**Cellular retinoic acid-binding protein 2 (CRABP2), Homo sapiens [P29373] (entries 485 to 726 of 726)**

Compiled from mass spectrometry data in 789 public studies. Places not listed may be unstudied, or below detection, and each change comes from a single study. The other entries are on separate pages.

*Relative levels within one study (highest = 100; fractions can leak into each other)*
• SK-N-AS cells 100, CAL-33 cells 44, HEK293T cells 4, Jurkat cells 1
• stromal vascular fraction 100, white adipose tissue 31
• HCT116 cells 100, U2OS cells 38, RPE1 cells 9, HEK293T cells 8
• SNU-182 cells 100, HuH-6 cells 20, PH5CH hepatocytes 6, SNU-387 cells 5
• MCF7 cells 100, NCI-H1975 cells 6, LPS141 cells 3, A431 cells 2, down to BLM cells 1
• Panc 10.05 cells 100, PANC-1 cells 32, SW1990 cells 23, HPAC cells 16, down to AsPC-1 cells 1
• SNU-182 cells 100, Huh-6 cells 20, PH5CH cells 6, SNU-387 cells 5, down to PH5CM-LTb1 cells 2
• NCI-H1437 cells culture medium 100, NCI-H1975 cells culture medium 92, NCI-H23 cells culture medium 40
• NLF cells 100, NBL-S cells 20, SH-SY5Y cells 19
• PANC-1 cells 100, PANC-1 and stellate cell co-culture 89, pancreatic stellate cells 1
• KURAMOCHI cells 100, NIH:OVCAR-3 cells 56, A2780 cells 26, OVSAHO cells 5, down to IGROV1 cells 1
• fractions of neural stem cells: cytosol 100, whole 80, nucleus 28

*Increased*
• human A549 cells | influenza A virus infection (18 h) vs mock | 1.6x (n=3)
• adrenal gland tissue from children | adrenocortical tumour vs normal adrenal tissue | 1.7x (n=32)
• albumin-depleted amniotic fluid from pregnant women | about 26 weeks vs about 20 weeks of gestation | 1.4x (n=7)
• albumin-depleted amniotic fluid from pregnant women | about 31-33 weeks vs about 20 weeks of gestation | 2.2x (n=7)
• albumin-depleted amniotic fluid from pregnant women | about 31-33 weeks vs about 26 weeks of gestation | 1.6x (n=7)
• human ASC/TERT1 adipose-derived mesenchymal stem cells carrying an empty vector | osteogenic induction for 14 days vs growth medium (day 0), mock control cells | 1.5x (n=3)
• human ASC/TERT1 adipose-derived mesenchymal stem cells carrying a control shRNA vector | osteogenic induction for 14 days vs growth medium (day 0), control shRNA cells | 3.1x (n=3)
• primary human brain astrocytes cultured from healthy cortical tissue | SARS-CoV-2 infection vs mock | 3x (n=3)
• primary human brain astrocytes cultured from healthy cortical tissue | HIV-1 and SARS-CoV-2 co-infection vs mock | 2.6x (n=3)
• human Calu-3 cells | SARS-CoV-2 infection (24 h) vs mock | 1.4x (n=3)
• normal human dermal fibroblasts cultured in vitro | conversion into adipocyte-like cells vs non-converted fibroblasts | 3.2x (n=6)
• human neural stem cells differentiated in culture for 14 days vs human neural stem cells in culture | 14 days of differentiation (PBS) vs undifferentiated | 3.1x (n=3)
• human DLD-1 colon cancer cells | 40 µM berberine vs DMSO control | 3.1x (n=3, technical repeats)
• embryoid bodies differentiated from human hi12 iPSCs vs human hi12 induced pluripotent stem cells | embryoid bodies vs iPSCs | 7.1x (n=3)
• embryoid bodies differentiated from human H9 embryonic stem cells vs human H9 embryonic stem cells | embryoid body differentiation vs undifferentiated stem cells | 2.9x (n=3)
• embryoid bodies differentiated from human HS980 embryonic stem cells vs human HS980 embryonic stem cells | embryoid body differentiation vs undifferentiated stem cells | 1.6x (n=3)
• microdissected parenchymal regions of pancreas from pancreatic ductal adenocarcinoma patients | neoplastic parenchyma vs histologically healthy acinar parenchyma | 6.2x (n=9)
• laser-microdissected epithelial cells from human fallopian tube lesions and high-grade serous carcinoma | invasive carcinoma vs FOXJ1-negative epithelium | 2.6x (n=6)
• human foreskin fibroblast line hFF | SBDS siRNA vs AllStars control siRNA, 4 days | 1.4x (n=3)
• patient-derived GNS166 glioma stem cells cultured as adherent neural stem cell cultures | 5 µM FRB44 vs untreated | 3.8x (n=4)
• patient-derived GNS166 glioma stem cells cultured as adherent neural stem cell cultures | 5 µM FRB56 vs untreated | 3.8x (n=4)
• human HaCaT keratinocyte cell line | conditioned medium from UVA-irradiated NHEK vs from non-irradiated NHEK | 2.2x (n=7)
• human HDMB03 Group 3 medulloblastoma cells | SMARCA4 knockdown vs control | 20x (n=4)
• human HEK293 Flp-In T-REx cells with tetracycline-induced KRAS-APEX2 fusion | KRAS G12D vs wild-type KRAS expression | 1.6x (n=3)
• human HEK293 Flp-In T-REx cells with tetracycline-induced KRAS-APEX2 fusion | KRAS G13D vs wild-type KRAS expression | 2.1x (n=3)
• human HEK293 cells | MRPS27 knockout vs wild type | 2.4x (n=4)
• human HEK293 cells | AOX expression in COX6B1 knockout vs COX6B1 knockout | 1.7x (n=3)
• human HEK293 wild-type cells | hypoxia (1% O2, 1 week) vs normoxia (21% O2) | 4.8x (n=3)
• human HEK293T cells | OX40L overexpression vs wild type | 1.7x (n=4)
• human HEK293T cells | DMAC1 knockout vs wild type | 2.1x (n=3)
• human HEK293T cells | NDUFAF1 knockout vs wild type | 1.8x (n=3)
• human HEK293T cells | NDUFAF4 knockout vs wild type | 1.7x (n=3)
• human HEK293T cells | NDUFB10 knockout vs wild type | 3.6x (n=3)
• human HEK293T cells | 10-fold excess cysteine vs complete medium (24 h) | 1.6x (n=4)
• human HEK293T cells | MG132 vs DMSO in cysteine-free medium | 2.1x (n=4)
• hepatic progenitor cells (day 9 of differentiation) derived from human embryonic stem cells | HNF4A DNA-binding domain deletion vs wild type, at day 9 | 1.7x (n=4)
• human embryonic stem cell-derived skeletal muscle myotubes (GENEA016 line) differentiated in culture | testosterone, follistatin and myokine cocktail combined vs untreated | 1.7x (n=3)
• NP-40-insoluble fraction of human IMR90 lung fibroblasts | replicative senescent vs proliferative | 1.8x (n=4)
• NP-40-insoluble fraction of human IMR90 lung fibroblasts | replicative senescent vs proliferative, both ATP-supplemented | 1.9x (n=4)
• NP-40-soluble fraction of human IMR90 lung fibroblasts | replicative senescent vs proliferative | 1.9x (n=4)
• NP-40-soluble fraction of human IMR90 lung fibroblasts | replicative senescent vs proliferative, both ATP-supplemented | 2x (n=4)
• total lysate of human IMR90 lung fibroblasts | replicative senescent vs proliferative | 1.9x (n=4)
• proliferative early-passage human IMR90 lung fibroblasts | Inflachromene (5 days) vs untreated | 1.6x (n=3)
• proliferative early-passage human IMR90 lung fibroblasts | DMAG-17 (3 days) vs untreated | 2.9x (n=3)
• proliferative early-passage human IMR90 lung fibroblasts | serum starvation (0.01% FBS, 1 day) vs complete medium | 1.7x (n=3)
• human hiPSC-derived Ngn2-induced neurons vs human hiPSCs | Ngn2-induced neurons (18 days) vs hiPSCs | 2.7x (n=2)
• human iPSC-derived NGN2-induced glial-free excitatory neurons (igNeurons) differentiated from iPSCs | 9 days of differentiation vs undifferentiated iPSCs | 2.3x (n=3)
• human iPSC-derived cells carrying doxycycline-inducible NGN2, cultured feeder-free | day 7 of neuronal induction vs undifferentiated iPSCs | 6.2x (n=3)
• human iPSC-derived cells carrying doxycycline-inducible NGN2, cultured feeder-free | day 14 of neuronal induction vs undifferentiated iPSCs | 3.4x (n=3)
• laser-microdissected inner epidermis (excluding stratum corneum) of human skin biopsies | lesional vs non-lesional skin of psoriasis patients | 4.3x (n=8)
• laser-microdissected inner epidermis (excluding stratum corneum) of human skin biopsies | lesional psoriasis skin vs healthy control skin | 3.7x (n=8)
• human iPSC-derived cardiomyocytes | TGFb (5 ng/mL) vs saline control | 5.4x (n=4)
• human induced pluripotent stem cells differentiated into keratinocytes in culture | day 17 of differentiation vs day 0 | 4.2x (n=5)
• human KOLF2.1J iPSCs differentiated into neurons in culture | day 10 of neuronal differentiation vs undifferentiated iPSCs | 2.9x (n=5)
• human KOLF2.1J iPSCs differentiated into neurons in culture | day 14 of neuronal differentiation vs undifferentiated iPSCs | 3.6x (n=5)
• human KOLF2.1J iPSCs differentiated into neurons in culture | day 21 of neuronal differentiation vs undifferentiated iPSCs | 2.6x (n=5)
• human KOLF2.1J iPSCs differentiated into neurons in culture | day 28 of neuronal differentiation vs undifferentiated iPSCs | 1.6x (n=5)
• human Ff-I01 iPSCs differentiated into hepatocyte-like cells in 2D culture | day 4 of differentiation vs day 0 iPSCs | 4.2x (n=2)
• human Ff-I01 iPSCs differentiated into hepatocyte-like cells in 2D culture | day 7 of differentiation vs day 0 iPSCs | 1.6x (n=3)
• human Ff-I01 iPSCs differentiated into hepatocyte-like cells in 2D culture | day 9 of differentiation vs day 0 iPSCs | 3x (n=3)
• human Ff-I01 iPSCs differentiated into hepatocyte-like cells in 2D culture | day 11 of differentiation vs day 0 iPSCs | 2.5x (n=3)
• human JeKo-1 mantle cell lymphoma cells with CRISPR activation | RNF19B activation vs non-targeting control, both after CTL019 CAR-T cells | 2.3x (n=3)
• human JMSU1 bladder cancer cells | erdafitinib-resistant vs parental | 2x (n=3)
• kidney organoids differentiated from human induced pluripotent stem cells | day 34 vs day 22 of differentiation | 1.8x (n=3)
• primary human kidney proximal tubular epithelial cells (hTECs) expanded in culture | TGF-β for 48 h (samples labelled tgfb_2ug) vs untreated | 1.3x (n=3)
• human LUHMES cells differentiated towards neurons in culture | day 15 of differentiation vs day 0, wild type | quantified only in WT day 15 (n=3)
• lung tissue of non-small cell lung cancer patients | lung tumor vs normal tumor-adjacent tissue | 2.8x (n=25)
• human MCF10A breast epithelial cells | Mn2L2 vs untreated | 4.8x (n=3)
• human MCF10A breast epithelial cells | Mn2L2Pt adduct vs untreated | 4.8x (n=3)
• human MCF10A breast epithelial cells | Mn2L2 plus PtDAPCl2 mixture vs untreated | 4.4x (n=3)
• human MCF7 breast cancer cells | long-term estrogen-deprived (LTED) vs parental, both serum-starved and unstimulated | 1.6x (n=3)
• human MCF7 breast cancer cells | long-term estrogen-deprived (LTED) cells in their own estrogen-free medium vs parental cells in normal medium | 3.1x (n=3)
• human MCF7 breast cancer cells | long-term estrogen deprivation vs parental regular medium | 2.5x (n=3)
• WHO grade I meningioma tumour tissue from patients | formalin-fixed paraffin-embedded vs fresh frozen preservation | 2.3x (n=8)
• human iPSC-derived patterned motor neurons | differentiation time point 10 vs time point 1 | 4.3x (n=2)
• monocyte-derived myeloid cells from healthy human blood donors | CAF-induced MDSC vs immature dendritic cells | 30x (n=3)
• primary human myotubes differentiated in culture from skeletal muscle myoblasts in serum-free medium | IGF1 supplementation vs none, day 10 of differentiation | 1.7x (n=4)
• 3D neural stem cell spheroids derived from human SBAD2 iPSCs by neural induction vs human SBAD2 induced pluripotent stem cells | day 21 neural stem cells vs day 0 iPSCs | 3.5x (n=5)
• human PANC-1 pancreatic cancer cells | RMC-7977 (24 h) vs DMSO | 1.9x (n=3)
• human PANC-1 pancreatic cancer cells | RMC-7977 (168 h) vs DMSO | 2.8x (n=3)
• formalin-fixed paraffin-embedded pancreas tissue from people | pancreatoblastoma vs acinar cell carcinoma | 5.4x (n=10)
• human PaTu-8902 pancreatic cancer cells | 5 uM brequinar (7 days) vs DMSO | 1.4x (n=3)
• human PC-3 prostate cancer cells | long-term zinc treatment vs untreated | 7.9x (n=3)
• human PC3 prostate cancer cells vs human RWPE-1 benign prostate epithelial cells | PC3 prostate cancer cells vs benign RWPE-1 cells, both in MEM | 3.1x (n=3)
• human induced pluripotent stem cell-derived retinal pigment epithelium monolayers | 48 h after enzymatic dissociation vs undissociated monolayer | 3x (n=3)
• human SH-SY5Y neuroblastoma cells | retinoic acid (7 days) vs vehicle | 43x (n=3)
• human SH-SY5Y neuroblastoma cells | differentiated vs undifferentiated, wild type | 45x (n=3)
• human SH-SY5Y neuroblastoma cells | retinoic acid in 10% FBS for 6 days vs undifferentiated | 11x (n=3)
• human SH-SY5Y neuroblastoma cells | retinoic acid then retinoic acid plus TPA in 10% FBS for 6 days vs undifferentiated | 8.3x (n=3)
• human SH-SY5Y neuroblastoma cells | retinoic acid in 3% FBS for 6 days vs undifferentiated | 23x (n=3)
• human SH-SY5Y neuroblastoma cells | retinoic acid then retinoic acid plus TPA in 3% FBS for 6 days vs undifferentiated | 12x (n=3)
• human SH-SY5Y neuroblastoma cells | 3% FBS vs 10% FBS, both with retinoic acid for 6 days | 2.1x (n=3)
• human SH-SY5Y neuroblastoma cells | differentiation for 10 days vs undifferentiated, wild type | 4.9x (n=3)
• human SK-ES-1 Ewing sarcoma cells with doxycycline-inducible EWSR1-FLI1 shRNA | doxycycline-induced EWSR1-FLI1 knockdown vs untreated | 2.4x (n=3)
• skin biopsies of human volunteers and psoriasis patients | psoriatic lesional skin vs healthy skin | 4.4x (n=5)
• skin biopsies of human volunteers and psoriasis patients | lesional vs normally looking skin of psoriasis patients | 6.2x (n=5)
• human SKOV3-IP1 ovarian cancer cells | 500 nM decitabine vs untreated | 13x (n=3)
• human pluripotent stem cells differentiating into cerebral organoids | 4 days vs 0 min of differentiation | 1.5x (n=4)
• human pluripotent stem cells differentiating into cerebral organoids | 8 days vs 0 min of differentiation | 1.7x (n=4)
• human SW1222 colorectal cancer cells | hypoxia vs normoxia, both at pH 7.4 | 4.8x (n=3)
• human SW1222 colorectal cancer cells | hypoxia vs normoxia, both at pH 6.4 | 7x (n=3)
• human SW1222 colorectal cancer cells | acidic pH 6.4 vs pH 7.4, both in hypoxia | 2.6x (n=3)
• human SW620 colorectal cancer cells | oxaliplatin vs untreated, both with OGT knockdown | 5.9x (n=3)
• human SW620 colorectal adenocarcinoma cells expressing HLA-A*03:01 | chemotherapy vs DMSO | 1.7x (n=3)
• PMA-differentiated human THP-1 macrophages vs human THP-1 cells | PMA-differentiated M0 macrophages vs undifferentiated THP-1 monocytes | quantified only in M0 (n=3)
• tumour interstitial fluid from human skin tumour biopsies | squamous cell carcinoma vs basal cell carcinoma | 2.7x (n=7)
• human U251 glioblastoma cells under continuous temozolomide treatment | temozolomide for 3 days vs untreated | 3.1x (n=5)
• human U251 glioblastoma cells under continuous temozolomide treatment | temozolomide for 6 days vs untreated | 1.9x (n=5)
• human U-2 OS osteosarcoma cells | 32 °C vs 37 °C in non-silencing control cells | 1.6x (n=4)
• human U-2 OS osteosarcoma cells | 32 °C vs 37 °C in CPSF6 knockdown cells | 1.6x (n=4)
• uterine fibroid tissue from women undergoing surgery vs uterine myometrium tissue from women undergoing surgery for uterine fibroids | fibroid vs myometrium | 1.9x (n=39)

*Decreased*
• human 22Rv1 prostate cancer cells vs human RWPE-1 benign prostate epithelial cells | 22Rv1 prostate cancer cells vs benign RWPE-1 cells, both in MEM | 9.8x (n=3)
• human 22Rv1 prostate cancer cells expressing CRISPRi | PTGES3 CRISPRi knockdown vs control sgRNA | 1.6x (n=3)
• human cerebral organoids derived from stem cells | day 120 vs day 0 of differentiation | 1.6x (n=4)
• human colon cancer epithelial cells in culture | PCM554 vs control | 1.6x (n=3)
• 10-week cortical organoids differentiated from human induced pluripotent stem cells vs human induced pluripotent stem cells (UCLiOO017-A-1 line) | cortical organoids (IDMA medium) vs undifferentiated iPSCs | quantified only in iPSC (n=3)
• human cultured cell line | CHIP knockout vs wild type, both with DMSO | 1.6x (n=3)
• human cultured cell line | CHIP knockout vs wild type, both treated with 17-AAG | 2.1x (n=3)
• cultured human cells | covalent PIN1 inhibitor CL71 vs DMSO | 1.4x (n=2)
• cultured human cells | covalent PIN1 inhibitor CL74 vs DMSO | 1.4x (n=2)
• cultured human cells | FBL knockdown vs scrambled control, 48 h | 1.4x (n=3)
• cultured human cells | FBL knockdown vs scrambled control, 96 h | 1.4x (n=3)
• cultured human cells | STM METTL3 inhibitor vs DMSO | 1.4x (n=4)
• human neocortex-derived neuroepithelial stem cell cultures | 120 days of differentiation vs undifferentiated stem cells | 1.8x (n=2)
• adipocytes differentiated in culture from stromal vascular fraction cells of human subcutaneous adipose tissue | rosiglitazone vs solvent control | 2.5x (n=7)
• primary normal human epidermal keratinocytes (NHEK) expanded in culture | UVA irradiation (7 days) vs unirradiated | 3.5x (n=3)
• esophageal biopsies from humans | Barrett's esophagus vs normal esophagus | 50x (n=5)
• human HaCaT keratinocyte cell line | UVA irradiation (24 h) vs unirradiated | 1.8x (n=5)
• human HCC827 lung adenocarcinoma cells | gefitinib-resistant HCC827/GR vs parental HCC827 | 9.7x (n=3)
• human Flp-In T-REx HEK293 cells inducibly expressing V5-FLAG-tagged GCase or empty vector | E326K GCase overexpression vs empty vector | 6.2x (n=2)
• human Flp-In T-REx HEK293 cells inducibly expressing V5-FLAG-tagged GCase or empty vector | L444P GCase overexpression vs empty vector | 4.7x (n=2)
• human HEK293 cells | FLAG-UPF3A overexpression vs wild type | 2.4x (n=4)
• human HEK293T cells | chronic heat stress 39 °C for 1 day vs 37 °C, wild type | 2.5x (n=3)
• human HEK293T cells | chronic heat stress 39 °C for 4 days vs 37 °C, Hsp90α knockout | 2.7x (n=3)
• human HEK293T cells | cPDS vs untreated | 1.6x (n=5)
• human HEK293T cells | ATP5PD knockout vs wild type | quantified only in wild type (n=3)
• human HFF-1 foreskin fibroblasts | HCMV infection (48 h) vs mock, in wild-type cells | 2.2x (n=4)
• human HFF-1 foreskin fibroblasts | HCMV infection (72 h) vs mock, in wild-type cells | 3x (n=4)
• human HFF-1 foreskin fibroblasts | HCMV infection (48 h) vs mock, in ZAP knockout cells | 2.5x (n=4)
• human HFF-1 foreskin fibroblasts | HCMV infection (72 h) vs mock, in ZAP knockout cells | 4.9x (n=4)
• human HFFF-TERT fibroblasts | MG132 (from 2 h after infection) vs no MG132, in vaccinia virus infection at 12 h | 1.3x (n=3)
• human HT-29 colorectal adenocarcinoma cells | 50 µM mitragynine (24 h) vs DMSO vehicle | 1.5x (n=5)
• induced hepatocytes differentiated from human iPSCs in culture vs human induced pluripotent stem cells | induced hepatocytes vs iPSCs, both control | 1.6x (n=5)
• H9 human embryonic stem cells differentiating into induced neurons by NGN2 induction | day 2 vs day 0 of neuronal differentiation | 1.3x (n=2)
• H9 human embryonic stem cells differentiating into induced neurons by NGN2 induction | day 4 vs day 0 of neuronal differentiation | 1.6x (n=2)
• H9 human embryonic stem cells differentiating into induced neurons by NGN2 induction | day 6 vs day 0 of neuronal differentiation | 2.7x (n=2)
• H9 human embryonic stem cells differentiating into induced neurons by NGN2 induction | day 8 vs day 0 of neuronal differentiation | 4.2x (n=2); this study has 3 more such comparisons
• human iPSC-derived endothelial cells vs human induced pluripotent stem cells | iPSC-derived endothelial cells (day 21) vs undifferentiated iPSCs | 23x (n=3)
• human induced pluripotent stem cells differentiated into keratinocytes in culture | passage 0 vs day 17 of differentiation | 3.4x (n=5)
• macrophages differentiated from human induced pluripotent stem cells | IFNγ plus LPS vs IL-4 (48 h) | 6.7x (n=3)
• human KOLF2.1J iPSCs differentiated into neurons in culture | day 3 of neuronal differentiation vs undifferentiated iPSCs | 2.1x (n=5)
• human NGN3-inducible iPSC-derived neurons (NGN3m line) differentiated in culture | day 3 vs day 0 of doxycycline-induced NGN3 differentiation | 3.2x (n=3)
• human NGN3-inducible iPSC-derived neurons (NGN3m line) differentiated in culture | day 5 vs day 0 of doxycycline-induced NGN3 differentiation | quantified only in Day 0 (n=3)
• human NGN3-inducible iPSC-derived neurons (NGN3m line) differentiated in culture | day 5 vs day 3 of doxycycline-induced NGN3 differentiation | quantified only in Day 3 (n=3)
• human Ff-I01 iPSCs differentiated into hepatocyte-like cells in 2D culture | day 17 of differentiation vs day 0 iPSCs | 4.2x (n=2)
• human Ff-I01 iPSCs differentiated into hepatocyte-like cells in 2D culture | day 21 of differentiation vs day 0 iPSCs | 5.5x (n=3)
• human KGN granulosa tumor cells | PUM2 siRNA vs non-targeting siRNA | 2.4x (n=3)
• iPSC-derived kidney organoids at day 25 of differentiation | hypoxia (1% O2, 48 h) then 5-day normoxic recovery vs normoxia at day 25 | 1.6x (n=4)
• human LNCaP prostate cancer cells vs human RWPE-1 benign prostate epithelial cells | LNCaP prostate cancer cells vs benign RWPE-1 cells, both in MEM | quantified only in RWPE-1 MEM (n=3)
• early-stage non-small cell lung cancer tumours | squamous cell carcinoma vs adenocarcinoma | 1.6x (n=32)
• early-stage non-small cell lung cancer tumours | large cell neuroendocrine carcinoma vs adenocarcinoma | 1.7x (n=10)
• human MCF7 breast cancer cells | co-culture with MDA-MB-231 cells (24 h, Transwell) vs culture alone | 1.3x (n=3)
• human MCF7 breast cancer cells | tamoxifen-resistant (TAMR) vs parental, both serum-starved and unstimulated | 2.1x (n=3)
• human MCF7 breast cancer cells | tamoxifen-resistant (TAMR) cells with 4-hydroxytamoxifen vs parental cells in normal medium | 2.1x (n=3)
• human MDA-MB-231 breast cancer cells | palbociclib (7 days) vs DMSO, in serum-containing medium | 2.2x (n=2)
• human MDA-MB-231 breast cancer cells | palbociclib (7 days) vs DMSO, serum-free medium for the last 24 h | 1.8x (n=3)
• human MO3.13 oligodendroglial cell line | PMA (96 h) vs untreated | 1.7x (n=3)
• primary human myotubes differentiated in culture from skeletal muscle myoblasts in serum-free medium | day 10 vs day 1 of differentiation, without IGF1 | 1.8x (n=4)
• human NB1 neuroblastoma cells | ALKAL2 (24 h) vs untreated | 1.3x (n=2)
• human NB1 neuroblastoma cells | ALKAL2 with lorlatinib vs ALKAL2 alone, 24 h | 1.4x (n=2)
• neural progenitor cells differentiated from human induced pluripotent stem cells vs human induced pluripotent stem cells | neural progenitor cells vs pluripotent stem cells | 18x (n=6)
• human OE33 oesophageal adenocarcinoma cells | radioresistant OE33R vs parental radiosensitive OE33P | 2.3x (n=4)
• human PANC-1 pancreatic carcinoma cells | vvDD-IL2 vaccinia virus infection vs mock | 1.5x (n=4)
• laser-microdissected cells from formalin-fixed prostate tissue of a patient with signet ring cell carcinoma | signet ring carcinoma cells vs non-cancerous epithelial cells | 9.6x (n=3)
• human RD embryonal rhabdomyosarcoma cells | STAU1 knockdown vs control | 3.3x (n=3)
• human RWPE-1 benign prostate epithelial cells | KSFM vs MEM culture medium in RWPE-1 cells | 13x (n=3)
• in vitro differentiated human SGBS adipocytes | 10 µM TCBPS vs DMSO (8 days) | 1.6x (n=4)
• human SH-SY5Y neuroblastoma cells | heterozygous USP7 knockout vs wild type, differentiated | 2.7x (n=3)
• full-thickness skin biopsies from leg wounds of healthy older adults | 2 days after wounding vs 1 day after wounding | 1.7x (n=14)
• formalin-fixed paraffin-embedded soft tissue sarcoma tumours from patients | leiomyosarcoma vs undifferentiated pleomorphic sarcoma | 2.3x (n=10)
• human SW620 colorectal adenocarcinoma cells vs human SW480 colorectal adenocarcinoma cells | SW620 vs SW480 cells | 1.8x (n=3)
• intact dorsal forebrain-enriched telencephalic organoids grown from human H9 embryonic stem cells | day 60 vs day 40 | 3.3x (n=3)
• human naive pluripotent stem cells differentiated in 2D culture toward trophectoderm | 2% DMSO vs N2B27 medium without DMSO | 3x
• human WaGa Merkel cell carcinoma cells | TA shRNA knockdown vs no knockdown, both with doxycycline for 9 days | quantified only in control (n=3)
• human WERI-RB1 retinoblastoma cells | etoposide-resistant WERI-ETOR vs parental WERI-RB1 | 2.3x (n=5)

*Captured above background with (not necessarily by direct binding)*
• chromatin immunoprecipitates from doxycycline-induced human H9-TCF7L1 embryonic stem cells | anti-FLAG (FLAG-TCF7L1) pull-down vs IgG control | quantified only in FLAG-TCF7L1 (n=3)
• streptavidin pull-downs from human HCT116 cells | RPN11-tag pull-down vs untagged wild-type control, both crosslinked | 2.4x (n=2)
• streptavidin pull-downs of newly synthesized extracellular matrix proteins from human NCI-H358 lung carcinoma cells grown in decellularized rat lung scaffolds | Ac4GalNAz-labelled pull-down vs vehicle (DMSO) pull-down | 2.4x (n=3)
• streptavidin pull-downs of newly synthesized extracellular matrix proteins from human NCI-H358 lung carcinoma cell tumoroids | Ac4GalNAz-labelled pull-down vs vehicle (DMSO) pull-down | 2.5x (n=4)
• primary high-grade serous ovarian cancer cells derived from patient ascites and cultured ex vivo | 3D spheres enriched for cancer stem cells vs adherent 2D culture | 5.9x (n=10)

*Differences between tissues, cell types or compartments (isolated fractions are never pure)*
• Homo sapiens | embryonal carcinoma cells vs foreskin fibroblasts | 3.8x lower (n=3)
• archival FFPE triple-negative breast cancer tissue, laser-microdissected cellular neighborhoods | immune-enriched vs tumor-enriched cellular neighborhood | 3.9x lower (n=4)
• Homo sapiens | cultured fibroblasts vs cultured keratinocytes | 7.6x higher (n=5)
• Homo sapiens | embryonic stem cells vs foreskin fibroblasts | 4.7x lower (n=3)
• laser-capture microdissected formalin-fixed lung tissue from humans | epithelium overlying fibroblastic foci vs IPF alveoli | 2.5x higher (n=11)
• laser-microdissected epithelial cells from human fallopian tube lesions and high-grade serous carcinoma | FOXJ1-positive vs FOXJ1-negative epithelium | 2.7x lower (n=25)
• Homo sapiens | fibroblastic focus vs adjacent alveoli | quantified only in Fibroblastic focus (n=6)
• Homo sapiens | foreskin fibroblasts vs HS980 embryonic stem cells | 1.3x lower (n=3)
• Homo sapiens foreskin fibroblasts | nuclear vs cytoplasmic fraction, mock-infected | 9.6x lower (n=3)
• Homo sapiens HEK293F cells | nuclear fraction vs cytoplasmic fraction | 9.2x lower (n=4)
• Homo sapiens | HepG2 cells vs PH5CH hepatocytes | quantified only in PH5CH (n=3)
• Homo sapiens | HLE cells vs PH5CH hepatocytes | quantified only in PH5CH (n=3)
• Homo sapiens | HT-29 cells vs iPSCs | 4x higher (n=3)
• Homo sapiens | HUVECs vs iPSCs | quantified only in iPSC (n=3)
• Homo sapiens | hiPS cells vs HEK293 cells, both carrying inducible KRAB-dCas9 | 23x higher (n=3)
• Homo sapiens | KURAMOCHI vs OVSAHO cells | 16x higher (n=6)
• Homo sapiens | KURAMOCHI vs NIHOVCAR3 cells | 1.6x higher (n=6)
• Homo sapiens | KURAMOCHI vs CAOV3 cells | quantified only in KURAMOCHI (n=6)
• Homo sapiens | MCF-7 vs HEK293 cells | 68x higher (n=3)
• Homo sapiens extracellular vesicles | MDA-MB-453 exosomes vs MCF7 exosomes | 2x higher (n=4)
• human neural stem cells | nucleus vs whole cell input | 2.7x lower (n=4)
• human neural stem cells | nucleus vs cytosol | 3.3x lower (n=4)
• Homo sapiens | hSYN1::dTomato+ neurons vs SOX2::EGFP+ progenitors at day 40 | 2.4x lower (n=3)
• Homo sapiens | hSYN1::dTomato+ neurons vs SOX2::EGFP+ progenitors at day 60 | 1.7x lower (n=3)
• Homo sapiens | hSYN1::dTomato+ neurons vs SOX2::EGFP+ progenitors at day 120 | 3.1x higher (n=3)
• Homo sapiens | RKO cells vs iPSCs | 2.1x lower (n=3)
• human SW620 colorectal cancer cells | small extracellular vesicles vs cell lysate | 6.4x higher (n=3)
• human SW620 colorectal cancer cells | large extracellular vesicles vs cell lysate | 8.4x higher (n=3)
• human SW620 colorectal cancer cells | small membrane-bound remnants vs cell lysate | 5.3x higher (n=3)
• Homo sapiens | whole adipose tissue vs stromal vascular fraction | 2.8x lower (n=7)

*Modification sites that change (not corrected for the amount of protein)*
• K102 acetylation (P29373): human HAP1 cells | HDAC3 knockout with catalytically inactive HDAC3 vs wild type | 1.9x higher (n=3)
• K83 acetylation (P29373): human HAP1 cells | MS-275 (3 µM, 24 h) vs untreated | 1.7x higher (n=3)
• K83 acetylation (P29373): human HAP1 cells | catalytically inactive HDAC2 transgene vs wild type | 1.8x lower (n=3)
• K83 acetylation (P29373): human HAP1 cells | catalytically inactive HDAC3 transgene vs wild type | 2.1x higher (n=3)
• K83 acetylation (P29373): human HAP1 cells | HDAC3 knockout with catalytically inactive HDAC3 vs wild type | 4.5x higher (n=3)
• K87 acetylation (P29373): human HAP1 cells | MS-275 (3 µM, 24 h) vs untreated | 1.5x higher (n=3)
• K87 acetylation (P29373): human HAP1 cells | catalytically inactive HDAC3 transgene vs wild type | 1.8x higher (n=3)
• K87 acetylation (P29373): human HAP1 cells | HDAC3 knockout with catalytically inactive HDAC3 vs wild type | 3.2x higher (n=3)
• K99 acetylation (P29373): human HAP1 cells | MS-275 (3 µM, 24 h) vs untreated | 1.4x higher (n=3)
• K99 acetylation (P29373): human HAP1 cells | HDAC3 knockout with catalytically inactive HDAC3 vs wild type | 2.9x higher (n=3)